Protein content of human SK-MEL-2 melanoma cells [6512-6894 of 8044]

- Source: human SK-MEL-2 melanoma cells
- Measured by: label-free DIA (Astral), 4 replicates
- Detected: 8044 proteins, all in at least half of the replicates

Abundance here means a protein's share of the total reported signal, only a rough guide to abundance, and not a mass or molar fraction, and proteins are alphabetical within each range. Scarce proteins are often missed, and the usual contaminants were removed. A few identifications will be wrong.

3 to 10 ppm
Gene	Accession	Name
ABL2	P42684	Tyrosine-protein kinase ABL2
ACAD10	Q6JQN1	Acyl-CoA dehydrogenase family member 10
ADAT1	Q9BUB4	tRNA-specific adenosine deaminase 1
AGPAT2	O15120	1-acyl-sn-glycerol-3-phosphate acyltransferase beta
AJUBA	Q96IF1	LIM domain-containing protein ajuba
ALAS1	P13196	5-aminolevulinate synthase, non-specific, mitochondrial
ALKBH6	Q3KRA9	Probable RNA/DNA demethylase ALKBH6
ANKIB1	Q9P2G1	Ankyrin repeat and IBR domain-containing protein 1
ANKRD13A	Q8IZ07	Ankyrin repeat domain-containing protein 13A
ANKRD26	Q9UPS8	Ankyrin repeat domain-containing protein 26
AP1S3	Q96PC3	AP-1 complex subunit sigma-3
APBB1	O00213	Amyloid beta precursor protein binding family B member 1
APLF	Q8IW19	Aprataxin and PNK-like factor
APPBP2	Q92624	Amyloid protein-binding protein 2
ARF3	P61204	ADP-ribosylation factor 3
ARHGAP21	Q5T5U3	Rho GTPase-activating protein 21
ARID3A	Q99856	AT-rich interactive domain-containing protein 3A
ARR3	P36575	Arrestin-C
ATAD5	Q96QE3	ATPase family AAA domain-containing protein 5
ATN1	P54259	Atrophin-1
ATP11B	Q9Y2G3	Phospholipid-transporting ATPase IF
ATXN1	P54253	Ataxin-1
B4GALT4	O60513	Beta-1,4-galactosyltransferase 4
BAK1	Q16611	Bcl-2 homologous antagonist/killer
BBS4	Q96RK4	BBSome complex member BBS4
BBS7	Q8IWZ6	BBSome complex member BBS7
BCORL1	Q5H9F3	BCL-6 corepressor-like protein 1
BCR	P11274	Breakpoint cluster region protein
BEND3	Q5T5X7	BEN domain-containing protein 3
BIRC5	O15392	Baculoviral IAP repeat-containing protein 5
BORCS5	Q969J3	BLOC-1-related complex subunit 5
BRD1	O95696	Bromodomain-containing protein 1
BRMS1	Q9HCU9	Breast cancer metastasis-suppressor 1
C6orf89	Q6UWU4	Bombesin receptor-activated protein C6orf89
CALCOCO1	Q9P1Z2	Calcium-binding and coiled-coil domain-containing protein 1
CAP2	P40123	Adenylyl cyclase-associated protein 2
CAPN5	O15484	Calpain-5
CASKIN2	Q8WXE0	Caskin-2
CASTOR2	A6NHX0	Cytosolic arginine sensor for mTORC1 subunit 2
CBX2	Q14781	Chromobox protein homolog 2
CCDC102A	Q96A19	Coiled-coil domain-containing protein 102A
CCDC127	Q96BQ5	Coiled-coil domain-containing protein 127
CCDC77	Q9BR77	Coiled-coil domain-containing protein 77
CCM2	Q9BSQ5	Cerebral cavernous malformations 2 protein
CCN1	O00622	CCN family member 1
CCNL1	Q9UK58	Cyclin-L1
CCSAP	Q6IQ19	Centriole, cilia and spindle-associated protein
CD40	P25942	Tumor necrosis factor receptor superfamily member 5
CDCA7L	Q96GN5	Cell division cycle-associated 7-like protein
CENPK	Q9BS16	Centromere protein K
CENPS	Q8N2Z9	Centromere protein S
CEP63	Q96MT8	Centrosomal protein of 63 kDa
CHCHD7	Q9BUK0	Coiled-coil-helix-coiled-coil-helix domain-containing protein 7
CHD6	Q8TD26	Chromodomain-helicase-DNA-binding protein 6
CHKB	Q9Y259	Choline/ethanolamine kinase
CHRAC1	Q9NRG0	Chromatin accessibility complex protein 1
CLEC2B	Q92478	C-type lectin domain family 2 member B
CLOCK	O15516	Circadian locomoter output cycles protein kaput
CLUAP1	Q96AJ1	Clusterin-associated protein 1
CNKSR2	Q8WXI2	Connector enhancer of kinase suppressor of ras 2
CNNM4	Q6P4Q7	Metal transporter CNNM4
CRPPA	A4D126	D-ribitol-5-phosphate cytidylyltransferase
DCAF10	Q5QP82	DDB1- and CUL4-associated factor 10
DCAF4	Q8WV16	DDB1- and CUL4-associated factor 4
DCP1B	Q8IZD4	mRNA-decapping enzyme 1B
DDHD2	O94830	Triacylglycerol hydrolase DDHD2
DENND2B	P78524	DENN domain-containing protein 2B
DIS3L	Q8TF46	DIS3-like exonuclease 1
DNA2	P51530	DNA replication ATP-dependent helicase/nuclease DNA2
DNAJC10	Q8IXB1	DnaJ homolog subfamily C member 10
DNAJC21	Q5F1R6	DnaJ homolog subfamily C member 21
DOLK	Q9UPQ8	Dolichol kinase
DPP8	Q6V1X1	Dipeptidyl peptidase 8
DTNB	O60941	Dystrobrevin beta
DUSP10	Q9Y6W6	Dual specificity protein phosphatase 10
DUSP9	Q99956	Dual specificity protein phosphatase 9
EEF1AKMT2	Q5JPI9	EEF1A lysine methyltransferase 2
ELF2	Q15723	ETS-related transcription factor Elf-2
ELP5	Q8TE02	Elongator complex protein 5
ENTR1	Q96C92	Endosome-associated-trafficking regulator 1
EPC1	Q9H2F5	Enhancer of polycomb homolog 1
EPC2	Q52LR7	Enhancer of polycomb homolog 2
EPSTI1	Q96J88	Epithelial-stromal interaction protein 1
ERICH1	Q86X53	Glutamate-rich protein 1
ESCO2	Q56NI9	N-acetyltransferase ESCO2
FAM8A1	Q9UBU6	Protein FAM8A1
FASTKD3	Q14CZ7	FAST kinase domain-containing protein 3, mitochondrial
FBXL15	Q9H469	F-box/LRR-repeat protein 15
FBXO21	O94952	F-box only protein 21
FBXO33	Q7Z6M2	F-box only protein 33
FBXO5	Q9UKT4	F-box only protein 5
FBXW11	Q9UKB1	F-box/WD repeat-containing protein 11
FBXW9	Q5XUX1	F-box/WD repeat-containing protein 9
FCHSD2	O94868	F-BAR and double SH3 domains protein 2
FGFR1OP2	Q9NVK5	FGFR1 oncogene partner 2
FHIP1B	Q8N612	FHF complex subunit HOOK-interacting protein 1B
FIZ1	Q96SL8	Flt3-interacting zinc finger protein 1
FLVCR1	Q9Y5Y0	Choline/ethanolamine transporter FLVCR1
FPGT	O14772	Fucose-1-phosphate guanylyltransferase
FSTL1	Q12841	Follistatin-related protein 1
FUT11	Q495W5	GDP-fucose protein O-fucosyltransferase 4
FZD6	O60353	Frizzled-6
GALT	P07902	Galactose-1-phosphate uridylyltransferase
GAS2L3	Q86XJ1	GAS2-like protein 3
GDPGP1	Q6ZNW5	GDP-D-glucose phosphorylase 1
GID4	Q8IVV7	Glucose-induced degradation protein 4 homolog
GIGYF1	O75420	GRB10-interacting GYF protein 1
GLI3	P10071	Transcriptional activator GLI3
GMIP	Q9P107	GEM-interacting protein
GNA12	Q03113	Guanine nucleotide-binding protein subunit alpha-12
GPAM	Q9HCL2	Glycerol-3-phosphate acyltransferase 1, mitochondrial
GPBP1L1	Q9HC44	Vasculin-like protein 1
GPR180	Q86V85	Integral membrane protein GPR180
GTPBP2	Q9BX10	GTP-binding protein 2
HAUS1	Q96CS2	HAUS augmin-like complex subunit 1
HAUS2	Q9NVX0	HAUS augmin-like complex subunit 2
HCFC2	Q9Y5Z7	Host cell factor 2
HERPUD1	Q15011	Homocysteine-responsive endoplasmic reticulum-resident ubiquitin-like domain member 1 protein
HROB	Q8N3J3	Homologous recombination OB-fold protein
HSPBAP1	Q96EW2	HSPB1-associated protein 1
IBTK	Q9P2D0	Inhibitor of Bruton tyrosine kinase
IFT122	Q9HBG6	Intraflagellar transport protein 122 homolog
IFT70B/IFT70A	Q8N4P2	Intraflagellar transport protein 70B
ILRUN	Q9H6K1	Protein ILRUN
ING1	Q9UK53	Inhibitor of growth protein 1
IRF4	Q15306	Interferon regulatory factor 4
IRS1	P35568	Insulin receptor substrate 1
ITIH5	Q86UX2	Inter-alpha-trypsin inhibitor heavy chain H5
JMY	Q8N9B5	Junction-mediating and -regulatory protein
JUP	P14923	Junction plakoglobin
KCTD20	Q7Z5Y7	BTB/POZ domain-containing protein KCTD20
KIF1C	O43896	Kinesin-like protein KIF1C
KMT2C	Q8NEZ4	Histone-lysine N-methyltransferase 2C
KRIT1	O00522	Krev interaction trapped protein 1
KYAT1	Q16773	Kynurenine--oxoglutarate transaminase 1
LDHC	P07864	L-lactate dehydrogenase C chain
LIMK2	P53671	LIM domain kinase 2
LIN54	Q6MZP7	Protein lin-54 homolog
LMBRD2	Q68DH5	G-protein coupled receptor-associated protein LMBRD2
LOXL3	P58215	Lysyl oxidase homolog 3
LPCAT4	Q643R3	Lysophospholipid acyltransferase LPCAT4
LRP10	Q7Z4F1	Low-density lipoprotein receptor-related protein 10
LRR1	Q96L50	Leucine-rich repeat protein 1
MAD2L2	Q9UI95	Mitotic spindle assembly checkpoint protein MAD2B
MAGI1	Q96QZ7	Membrane-associated guanylate kinase, WW and PDZ domain-containing protein 1
MAN2A2	P49641	Alpha-mannosidase 2x
MAN2B2	Q9Y2E5	Epididymis-specific alpha-mannosidase
MAN2C1	Q9NTJ4	Alpha-mannosidase 2C1
MANBA	O00462	Beta-mannosidase
MAP4K3	Q8IVH8	Mitogen-activated protein kinase kinase kinase kinase 3
MAPKAP1	Q9BPZ7	Target of rapamycin complex 2 subunit MAPKAP1
MAPKBP1	O60336	Mitogen-activated protein kinase-binding protein 1
MED13L	Q71F56	Mediator of RNA polymerase II transcription subunit 13-like
MED7	O43513	Mediator of RNA polymerase II transcription subunit 7
MELK	Q14680	Maternal embryonic leucine zipper kinase
METAP1D	Q6UB28	Methionine aminopeptidase 1D, mitochondrial
MFSD8	Q8NHS3	Major facilitator superfamily domain-containing protein 8
MID1IP1	Q9NPA3	Mid1-interacting protein 1
MIF4GD	A9UHW6	MIF4G domain-containing protein
MINDY1	Q8N5J2	Ubiquitin carboxyl-terminal hydrolase MINDY-1
MIS18BP1	Q6P0N0	Mis18-binding protein 1
MLIP	Q5VWP3	Muscular LMNA-interacting protein
MMAA	Q8IVH4	Methylmalonic aciduria type A protein, mitochondrial
MON1A	Q86VX9	Vacuolar fusion protein MON1 homolog A
MPP2	Q14168	MAGUK p55 subfamily member 2
MSANTD2	Q6P1R3	Myb/SANT-like DNA-binding domain-containing protein 2
MTERF1	Q99551	Transcription termination factor 1, mitochondrial
MTFMT	Q96DP5	Methionyl-tRNA formyltransferase, mitochondrial
MTFR2	Q6P444	Mitochondrial fission regulator 2
MTHFSD	Q2M296	Methenyltetrahydrofolate synthase domain-containing protein
MTMR3	Q13615	Phosphatidylinositol-3,5-bisphosphate 3-phosphatase MTMR3
MTMR6	Q9Y217	Phosphatidylinositol-3,5-bisphosphate 3-phosphatase MTMR6
MUTYH	Q9UIF7	Adenine DNA glycosylase
MXRA7	P84157	Matrix-remodeling-associated protein 7
NAA16	Q6N069	N-alpha-acetyltransferase 16, NatA auxiliary subunit
NCKAP5L	Q9HCH0	Nck-associated protein 5-like
NCOA2	Q15596	Nuclear receptor coactivator 2
NECTIN3	Q9NQS3	Nectin-3
NFYC	Q13952	Nuclear transcription factor Y subunit gamma
NGRN	Q9NPE2	Neugrin
NHERF2	Q15599	Na(+)/H(+) exchange regulatory cofactor NHE-RF2
NPAT	Q14207	Protein NPAT
NR2F6	P10588	Nuclear receptor subfamily 2 group F member 6
NR4A3	Q92570	Nuclear receptor subfamily 4 group A member 3
OAS1	P00973	2'-5'-oligoadenylate synthase 1
OBSL1	O75147	Obscurin-like protein 1
OFD1	O75665	Centriole and centriolar satellite protein OFD1
P2RX4	Q99571	P2X purinoceptor 4
PAFAH2	Q99487	Platelet-activating factor acetylhydrolase 2, cytoplasmic
PAGE5	Q96GU1	P antigen family member 5
PAK1	Q13153	Serine/threonine-protein kinase PAK 1
PANK2	Q9BZ23	Pantothenate kinase 2, mitochondrial
PBX2	P40425	Pre-B-cell leukemia transcription factor 2
PCDH7	O60245	Protocadherin-7
PDE4D	Q08499	3',5'-cyclic-AMP phosphodiesterase 4D
PDK2	Q15119	[Pyruvate dehydrogenase (acetyl-transferring)] kinase isozyme 2, mitochondrial
PDSS2	Q86YH6	All trans-polyprenyl-diphosphate synthase PDSS2
PDZRN3	Q9UPQ7	E3 ubiquitin-protein ligase PDZRN3
PHC1	P78364	Polyhomeotic-like protein 1
PHF20	Q9BVI0	PHD finger protein 20
PHF21A	Q96BD5	PHD finger protein 21A
PHKA2	P46019	Phosphorylase b kinase regulatory subunit alpha, liver isoform
PIAS4	Q8N2W9	E3 SUMO-protein ligase PIAS4
PIGA	P37287	Phosphatidylinositol N-acetylglucosaminyltransferase subunit A
PIGH	Q14442	Phosphatidylinositol N-acetylglucosaminyltransferase subunit H
PITPNC1	Q9UKF7	Cytoplasmic phosphatidylinositol transfer protein 1
PLA2G7	Q13093	Platelet-activating factor acetylhydrolase
PLEKHA2	Q9HB19	Pleckstrin homology domain-containing family A member 2
PLEKHA3	Q9HB20	Pleckstrin homology domain-containing family A member 3
PLPP6	Q8IY26	Polyisoprenoid diphosphate/phosphate phosphohydrolase PLPP6
PNPLA4	P41247	Patatin-like phospholipase domain-containing protein 4
POMT2	Q9UKY4	Protein O-mannosyl-transferase 2
PRDM10	Q9NQV6	PR domain zinc finger protein 10
PRKAA2	P54646	5'-AMP-activated protein kinase catalytic subunit alpha-2
PRKAR1B	P31321	cAMP-dependent protein kinase type I-beta regulatory subunit
PRKCZ	Q05513	Protein kinase C zeta type
PRMT9	Q6P2P2	Protein arginine N-methyltransferase 9
PSD3	Q9NYI0	PH and SEC7 domain-containing protein 3
PSMB8	P28062	Proteasome subunit beta type-8
PTCD2	Q8WV60	Pentatricopeptide repeat-containing protein 2, mitochondrial
PTPRE	P23469	Receptor-type tyrosine-protein phosphatase epsilon
PTPRK	Q15262	Receptor-type tyrosine-protein phosphatase kappa
PTS	Q03393	6-pyruvoyl tetrahydrobiopterin synthase
PYGO2	Q9BRQ0	Pygopus homolog 2
RAB11FIP2	Q7L804	Rab11 family-interacting protein 2
RAB11FIP5	Q9BXF6	Rab11 family-interacting protein 5
RAD54B	Q9Y620	DNA repair and recombination protein RAD54B
RAPGEF1	Q13905	Rap guanine nucleotide exchange factor 1
RASSF1	Q9NS23	Ras association domain-containing protein 1
RBM20	Q5T481	RNA-binding protein 20
RCN3	Q96D15	Reticulocalbin-3
RELB	Q01201	Transcription factor RelB
REXO1	Q8N1G1	RNA exonuclease 1 homolog
RFTN1	Q14699	Raftlin
RHOT1	Q8IXI2	Mitochondrial Rho GTPase 1
RIGI	O95786	Antiviral innate immune response receptor RIG-I
RNF149	Q8NC42	E3 ubiquitin-protein ligase RNF149
RNF169	Q8NCN4	E3 ubiquitin-protein ligase RNF169
RNF216	Q9NWF9	E3 ubiquitin-protein ligase RNF216
RRN3	Q9NYV6	RNA polymerase I-specific transcription initiation factor RRN3
RTN4	Q9NQC3	Reticulon-4
RUFY2	Q8WXA3	RUN and FYVE domain-containing protein 2
RYBP	Q8N488	RING1 and YY1-binding protein
SAC3D1	A6NKF1	SAC3 domain-containing protein 1
SDC4	P31431	Syndecan-4
SECISBP2L	Q93073	Selenocysteine insertion sequence-binding protein 2-like
SELENOK	Q9Y6D0	Selenoprotein K
SERF1A	O75920	Small EDRK-rich factor 1
SESTD1	Q86VW0	SEC14 domain and spectrin repeat-containing protein 1
SH3BP5	O60239	SH3 domain-binding protein 5
SINHCAF	Q9NP50	SIN3-HDAC complex-associated factor
SIVA1	O15304	Apoptosis regulatory protein Siva
SIX5	Q8N196	Homeobox protein SIX5
SKA3	Q8IX90	Spindle and kinetochore-associated protein 3
SKP2	Q13309	S-phase kinase-associated protein 2
SLC20A2	Q08357	Sodium-dependent phosphate transporter 2
SLC25A28	Q96A46	Mitoferrin-2
SLC25A36	Q96CQ1	Solute carrier family 25 member 36
SLC35F5	Q8WV83	Solute carrier family 35 member F5
SLC43A1	O75387	Large neutral amino acids transporter small subunit 3
SMDT1	Q9H4I9	Essential MCU regulator, mitochondrial
SMIM7	Q9BQ49	Small integral membrane protein 7
SMPD2	O60906	Sphingomyelin phosphodiesterase 2
SNRNP48	Q6IEG0	U11/U12 small nuclear ribonucleoprotein 48 kDa protein
SNX29	Q8TEQ0	Sorting nexin-29
SORBS3	O60504	Vinexin
SPG11	Q96JI7	Spatacsin
SPNS1	Q9H2V7	Protein spinster homolog 1
STIL	Q15468	SCL-interrupting locus protein
STING1	Q86WV6	Stimulator of interferon genes protein
SYNPO	Q8N3V7	Synaptopodin
TAB3	Q8N5C8	TGF-beta-activated kinase 1 and MAP3K7-binding protein 3
TADA1	Q96BN2	Transcriptional adapter 1
TAF1B	Q53T94	TATA box-binding protein-associated factor RNA polymerase I subunit B
TAF3	Q5VWG9	Transcription initiation factor TFIID subunit 3
TAF8	Q7Z7C8	Transcription initiation factor TFIID subunit 8
TAF9B	Q9HBM6	Transcription initiation factor TFIID subunit 9B
TAGLN3	Q9UI15	Transgelin-3
TBC1D9	Q6ZT07	TBC1 domain family member 9
TBCK	Q8TEA7	TBC domain-containing protein kinase-like protein
TBX3	O15119	T-box transcription factor TBX3
TDRP	Q86YL5	Testis development-related protein
TEDC2	Q7L2K0	Tubulin epsilon and delta complex protein 2
TENT2	Q6PIY7	Poly(A) RNA polymerase GLD2
TGFB1	P01137	Transforming growth factor beta-1 proprotein
TLCD3A	Q8TBR7	TLC domain-containing protein 3A
TMBIM1	Q969X1	Protein lifeguard 3
TMEM120A	Q9BXJ8	Transmembrane protein 120A
TMEM128	Q5BJH2	Transmembrane protein 128
TNFRSF10B	O14763	Tumor necrosis factor receptor superfamily member 10B
TNRC6B	Q9UPQ9	Trinucleotide repeat-containing gene 6B protein
TOMM5	Q8N4H5	Mitochondrial import receptor subunit TOM5 homolog
TOR3A	Q9H497	Torsin-3A
TPCN1	Q9ULQ1	Two pore channel protein 1
TRAPPC10	P48553	Trafficking protein particle complex subunit 10
TRIM14	Q14142	Tripartite motif-containing protein 14
TROAP	Q12815	Tastin
TTC14	Q96N46	Tetratricopeptide repeat protein 14
TUSC1	Q2TAM9	Tumor suppressor candidate gene 1 protein
TVP23C/TVP23B	Q96ET8	Golgi apparatus membrane protein TVP23 homolog C
TYW1	Q9NV66	S-adenosyl-L-methionine-dependent tRNA 4-demethylwyosine synthase TYW1
TYW5	A2RUC4	tRNA wybutosine-synthesizing protein 5
UBE3D	Q7Z6J8	E3 ubiquitin-protein ligase E3D
UBN1	Q9NPG3	Ubinuclein-1
UGCG	Q16739	Ceramide glucosyltransferase
UNC13B	O14795	Protein unc-13 homolog B
USP37	Q86T82	Ubiquitin carboxyl-terminal hydrolase 37
VDR	P11473	Vitamin D3 receptor
VGF	O15240	Neurosecretory protein VGF
YY2	O15391	Transcription factor YY2
ZBED1	O96006	E3 SUMO-protein ligase ZBED1
ZBTB9	Q96C00	Zinc finger and BTB domain-containing protein 9
ZDHHC3	Q9NYG2	Palmitoyltransferase ZDHHC3
ZFY/ZFX	P08048	Zinc finger Y-chromosomal protein
ZKSCAN8	Q15776	Zinc finger protein with KRAB and SCAN domains 8
ZNF121	P58317	Zinc finger protein 121
ZNF281	Q9Y2X9	Zinc finger protein 281
ZNF407	Q9C0G0	Zinc finger protein 407
ZNF451	Q9Y4E5	E3 SUMO-protein ligase ZNF451
ZNF516	Q92618	Zinc finger protein 516
ZNF618	Q5T7W0	Zinc finger protein 618
ZNF93	P35789	Zinc finger protein 93

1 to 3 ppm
Gene name	Accession	Protein name
ABCG2	Q9UNQ0	Broad substrate specificity ATP-binding cassette transporter ABCG2
ADARB1	P78563	Double-stranded RNA-specific editase 1
ASB1	Q9Y576	Ankyrin repeat and SOCS box protein 1
AZI2	Q9H6S1	5-azacytidine-induced protein 2
BACC1	Q8IXM2	BPTF-associated chromatin complex component 1
BARD1	Q99728	BRCA1-associated RING domain protein 1
BTBD1	Q9H0C5	BTB/POZ domain-containing protein 1
C3	P01024	Complement C3
CDKN1B	P46527	Cyclin-dependent kinase inhibitor 1B
CENPP	Q6IPU0	Centromere protein P
CEP128	Q6ZU80	Centrosomal protein of 128 kDa
EDNRB	P24530	Endothelin receptor type B
FAM120C	Q9NX05	Constitutive coactivator of PPAR-gamma-like protein 2
FAM241A	Q8N8J7	Uncharacterized protein FAM241A
GPR108	Q9NPR9	Protein GPR108
GSE1	Q14687	Genetic suppressor element 1
GTF2H2C	Q6P1K8	General transcription factor IIH subunit 2-like protein
IER3IP1	Q9Y5U9	Immediate early response 3-interacting protein 1
IFT56	A0AVF1	Intraflagellar transport protein 56
IRAK4	Q9NWZ3	Interleukin-1 receptor-associated kinase 4
KANSL2	Q9H9L4	KAT8 regulatory NSL complex subunit 2
KDM4A	O75164	Lysine-specific demethylase 4A
KLHL18	O94889	Kelch-like protein 18
LGALS8	O00214	Galectin-8
LIX1L	Q8IVB5	LIX1-like protein
LTBR	P36941	Tumor necrosis factor receptor superfamily member 3
MAP2K5	Q13163	Dual specificity mitogen-activated protein kinase kinase 5
MGAT5	Q09328	Alpha-1,6-mannosylglycoprotein 6-beta-N-acetylglucosaminyltransferase A
MLXIP	Q9HAP2	MLX-interacting protein
NADK	O95544	NAD kinase
NECTIN1	Q15223	Nectin-1
NFATC3	Q12968	Nuclear factor of activated T-cells, cytoplasmic 3
NLRX1	Q86UT6	NLR family member X1
NR1H2	P55055	Oxysterols receptor LXR-beta
OAF	Q86UD1	Out at first protein homolog
OBI1	Q5W0B1	ORC ubiquitin ligase 1
PGPEP1	Q9NXJ5	Pyroglutamyl-peptidase 1
PLCD1	P51178	1-phosphatidylinositol 4,5-bisphosphate phosphodiesterase delta-1
PLEKHS1	Q5SXH7	Pleckstrin homology domain-containing family S member 1
PRAG1	Q86YV5	Inactive tyrosine-protein kinase PRAG1
PUS7L	Q9H0K6	Pseudouridylate synthase PUS7L
RIC8B	Q9NVN3	Chaperone Ric-8B
RLIM	Q9NVW2	E3 ubiquitin-protein ligase RLIM
RNF4	P78317	E3 ubiquitin-protein ligase RNF4
SACS	Q9NZJ4	Sacsin
SLC16A10	Q8TF71	Monocarboxylate transporter 10
SMIM26	A0A096LP01	Small integral membrane protein 26
SV2A	Q7L0J3	Synaptic vesicle glycoprotein 2A
TARBP1	Q13395	tRNA (guanosine(18)-2'-O)-methyltransferase TARBP1
TEC	P42680	Tyrosine-protein kinase Tec
TERF1	P54274	Telomeric repeat-binding factor 1
TNKS	O95271	Poly [ADP-ribose] polymerase tankyrase-1
TNRC18	O15417	Trinucleotide repeat-containing gene 18 protein
TTC21B	Q7Z4L5	Tetratricopeptide repeat protein 21B
TTLL4	Q14679	Tubulin monoglutamylase TTLL4
UBE2E1	P51965	Ubiquitin-conjugating enzyme E2 E1
UBXN8	O00124	UBX domain-containing protein 8
ULK1	O75385	Serine/threonine-protein kinase ULK1
USP40	Q9NVE5	Ubiquitin carboxyl-terminal hydrolase 40
WWP1	Q9H0M0	NEDD4-like E3 ubiquitin-protein ligase WWP1
ZMYM1	Q5SVZ6	Zinc finger MYM-type protein 1